# CTP synthase 2 (Ctps2), Mus musculus [P70303] (entries 1 to 154 of 308)

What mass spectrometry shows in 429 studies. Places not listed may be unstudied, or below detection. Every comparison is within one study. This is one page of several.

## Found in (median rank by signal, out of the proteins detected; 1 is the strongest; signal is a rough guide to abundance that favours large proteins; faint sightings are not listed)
• neocortex  #290 of 5100 (1 study)
• mini-oocytes  #520 of 6000 (1 study)
• bone marrow inflammatory monocytes  #730 of 6700 (1 study)
• full-grown oocytes  #520 of 3200 (2 studies, 390 to 640)
• spinal cord macrophages  #920 of 8400 (1 study)
• dorsal root ganglion  #1100 of 7900 (3 studies, 850 to 3100)
• MII oocytes  #910 of 5200 (3 studies, 390 to 1400)
• germinal vesicle oocytes  #790 of 3800 (2 studies, 620 to 960)
• preosteoclasts  #960 of 5600 (1 study)
• Th2 cells  #1100 of 7200 (2 studies, 710 to 1500)
• embryo head  #1100 of 7400 (1 study)
• spleen T cells  #780 of 3300 (1 study)
• cortical astrocytes  #1100 of 6500 (1 study)
• nucleus accumbens  #1000 of 5400 (1 study)
• T cells  #1100 of 6100 (3 studies, 1100 to 2500)
• lens fiber cells  #660 of 2300 (1 study)
• spleen B cells  #1100 of 5900 (2 studies, 1000 to 1200)
• peritoneal macrophages  #1200 of 6800 (1 study)
• late 2-cell embryo  #1100 of 5200 (2 studies, 740 to 1400)
• 2-cell embryo  #650 of 1800 (2 studies, 430 to 870)
• activated B cells  #1300 of 7800 (2 studies, 700 to 2000)
• 1-cell embryo  #690 of 2000 (2 studies, 470 to 900)
• late 1-cell embryo  #1200 of 5200 (2 studies, 840 to 1500)
• cultured microglia  #1400 of 7000 (1 study)
• 4-cell embryo  #680 of 1700 (4 studies, 430 to 1300)
• CD4+ T cells  #1300 of 6600 (8 studies, middle half 1200 to 1500)
• 8-cell embryo  #740 of 1900 (4 studies, 500 to 1400)
• C2C12 cells  #1400 of 6100 (2 studies, 1100 to 1600)
• dorsal root ganglion macrophages  #760 of 1900 (1 study)
• N9 microglia  #1400 of 6300 (1 study)
• morula  #900 of 2400 (4 studies, 400 to 1800)
• oocytes and preimplantation embryos  #940 of 2600 (1 study)
• B cells  #1400 of 6000 (3 studies, 1100 to 1600)
• anterior presomitic mesoderm  #1600 of 7500 (1 study)
• thoracic aorta  #1700 of 7900 (1 study)
• pancreatic islets  #1500 of 5900 (5 studies, 530 to 1900)
• natural killer cells  #1300 of 4600 (2 studies, 1000 to 1500)
• somites  #1700 of 7500 (1 study)
• quadriceps muscle  #1100 of 3100 (1 study)
• epididymal white adipose tissue  #1300 of 4800 (5 studies, 1200 to 2000)
• skin fibroblasts  #1400 of 5400 (1 study)
• peritoneal mast cells  #1300 of 4700 (1 study)
• oocytes  #1000 of 2800 (6 studies, 400 to 2900)
• bone marrow-derived macrophages  #1500 of 6200 (8 studies, middle half 1300 to 2100)
• blood progenitor cells  #1800 of 8300 (1 study)
• lung neutrophils  #1200 of 4000 (2 studies, 1000 to 1500)
• liver sinusoidal endothelial cells  #1600 of 6500 (1 study)
• visceral adipose tissue  #1900 of 8700 (1 study)
• Hoxb8-derived macrophages  #1500 of 5100 (2 studies, 1300 to 1600)
• lymph node T cells  #1700 of 7000 (1 study)
• blood myeloid cells  #1600 of 6000 (1 study)
• intestinal crypts  #1300 of 4100 (1 study)
• naive CD8+ T cells  #1500 of 4700 (2 studies, 1300 to 1600)
• preMegE bone marrow progenitors  #1400 of 4200 (1 study)
• subcutaneous adipose tissue  #2000 of 8700 (1 study)
• cytotoxic T cells  #1800 of 6600 (5 studies, 1600 to 2500)
• peritoneal exudate cells  #1500 of 4700 (1 study)
• embryo  #1600 of 5400 (2 studies, 1100 to 2100)
• microglia  #1700 of 6000 (9 studies, middle half 1600 to 2100)
• IMG microglial cells  #2000 of 7700 (2 studies, 1400 to 2500)
• preCFU-E bone marrow progenitors  #1500 of 4400 (1 study)
• activated splenocytes  #1600 of 5000 (1 study)
• NSC-34 cells  #1800 of 6300 (1 study)
• neuroblastoma tumor  #2100 of 8200 (2 studies, 2000 to 2100)
• liver endothelial cells  #1500 of 4100 (1 study)
• T-cell blasts  #1500 of 4100 (1 study)
• hematopoietic progenitor cells  #1900 of 6600 (1 study)
• LLC cells  #1700 of 5500 (1 study)
• posterior presomitic mesoderm  #2000 of 7400 (1 study)
• CD8+ T cells  #1900 of 6700 (12 studies, middle half 1400 to 2300)
• macrophages  #1800 of 5500 (2 studies, 1400 to 2100)
• thalamus  #2300 of 8800 (1 study)
• bone marrow pro/pre-B cells  #1600 of 4200 (1 study)
• cardiac outflow tract  #1900 of 6200 (1 study)
• BV-2 cells  #1900 of 6100 (4 studies, 1200 to 3600)
• gonadal white adipocytes  #2100 of 7600 (1 study)
• gonadal adipose tissue  #2000 of 6400 (1 study)
• granulosa cells  #1400 of 3200 (1 study)
• lineage-negative bone marrow cells  #1600 of 4000 (1 study)
• metaphase II oocytes  #1000 of 1600 (1 study)
• NIH-3T3 cells  #1800 of 4900 (7 studies, 420 to 4500)
• pancreatic epithelial cells  #1900 of 5400 (1 study)
• ovary  #2100 of 6900 (2 studies, 2000 to 2300)
• tenocytes  #2000 of 6200 (1 study)
• bone marrow monocytes  #1600 of 4100 (1 study)
• reprogrammed hepatocytes  #1600 of 3800 (1 study)
• embryonic cerebral cortex  #2000 of 6200 (2 studies, 1100 to 3000)
• spleen  #2100 of 6300 (12 studies, middle half 1800 to 2800)
• bone marrow neutrophils  #1700 of 4000 (3 studies, 1400 to 1700)
• GT1-7 cells  #1600 of 3700 (1 study)
• embryonic fibroblasts  #2100 of 6400 (19 studies, middle half 1700 to 2500)
• Ba/F3 cells  #1900 of 4900 (1 study)
• marginal zone B cells  #1900 of 4900 (1 study)
• splenic marginal zone B cells  #1900 of 4900 (1 study)
• nucleus pulposus  #1700 of 4300 (1 study)
• ML-1 cells  #2300 of 7000 (1 study)
• TtT/GF cells  #1200 of 2000 (1 study)
• sublingual gland  #1700 of 3900 (1 study)
• fibroblasts  #2200 of 6400 (2 studies, 2100 to 2300)
• lung  #2200 of 6300 (14 studies, middle half 2000 to 2800)
• podocytes  #2400 of 7400 (1 study)
• glomeruli  #2800 of 9700 (1 study)
• thymus  #2500 of 7800 (3 studies, 1300 to 2600)
• lens  #1600 of 3100 (2 studies, 1500 to 1600)
• splenic CD4+ T cells  #1200 of 1700 (1 study)
• 3T3-L1 adipocytes  #1600 of 3000 (1 study)
• γδT17 cells  #2200 of 6100 (1 study)
• AML cells  #2200 of 5600 (1 study)
• gastruloids  #2100 of 5000 (1 study)
• lung adenocarcinoma cells  #2200 of 5500 (1 study)
• kidney glomerulus  #2700 of 8800 (1 study)
• fetal liver HSPCs  #1800 of 3800 (1 study)
• splenic red pulp macrophages  #2400 of 6400 (1 study)
• AML12 cells  #1900 of 4100 (1 study)
• peripheral nerve  #1600 of 2900 (1 study)
• synovial fluid cells  #1700 of 3100 (1 study)
• naive CD4+ T cells  #1800 of 3500 (4 studies, 1000 to 2900)
• activated CD4+ T cells  #2100 of 4600 (2 studies, 2000 to 2100)
• Hoxb8-derived neutrophils  #1900 of 3900 (1 study)
• pancreas  #2600 of 7400 (2 studies, 2500 to 2800)
• testis  #2800 of 8400 (3 studies, 320 to 4800)
• submandibular gland  #1900 of 3900 (1 study)
• spinal cord stem cell cultures  #2200 of 4900 (1 study)
• intestinal epithelial cells  #2600 of 7300 (1 study)
• reticulocytes  #1400 of 2000 (1 study)
• subcutaneous white adipose tissue  #2400 of 6100 (3 studies, 1900 to 2500)
• pre-B cells  #1800 of 3000 (2 studies, 1600 to 1900)
• Y1 cells  #1900 of 3400 (1 study)
• bEnd.3 cells  #2400 of 5300 (2 studies, 2200 to 2500)
• calvarial osteoblasts  #2200 of 4800 (1 study)
• bone marrow  #2800 of 7600 (2 studies)
• glomerulus  #2600 of 6300 (3 studies, 2400 to 3600)
• forebrain  #2800 of 7600 (1 study)
• midbrain  #2300 of 5100 (1 study)
• alveolar macrophages  #2100 of 4000 (1 study)
• pericytes  #2300 of 5000 (1 study)
• colon epithelium (Mus musculus with Citrobacter rodentium)  #2600 of 6300 (1 study)
• leukemia stem cells  #2600 of 6100 (2 studies, 2000 to 3100)
• cerebrospinal fluid  #1800 of 2800 (1 study)
• Neuro-2a cells  #2900 of 7200 (2 studies, 2200 to 3500)
• B16-F10 cells  #2900 of 7400 (1 study)
• hypothalamus  #2700 of 6200 (6 studies, 1800 to 3200)
• lymph node fibroblastic reticular cells  #1800 of 2800 (1 study)
• adipose tissue  #2800 of 6500 (1 study)
• gastric epithelial cells  #2300 of 4400 (1 study)
• kidney  #2600 of 5800 (19 studies, middle half 2400 to 3000)
• MH22a cells  #2800 of 6300 (1 study)
• brain endothelial cells  #2900 of 6400 (2 studies, 1900 to 3800)
• colon  #3400 of 8800 (3 studies, 900 to 3400)
• skin  #2700 of 5500 (2 studies, 1800 to 3500)
• stomach  #3200 of 7700 (3 studies, 1300 to 3700)
• brown adipose tissue  #2600 of 5300 (6 studies, 1500 to 3500)
• small cell lung cancer cells  #2800 of 5700 (1 study)
• immortalized bone marrow-derived macrophages  #2500 of 4800 (4 studies, 1900 to 3000)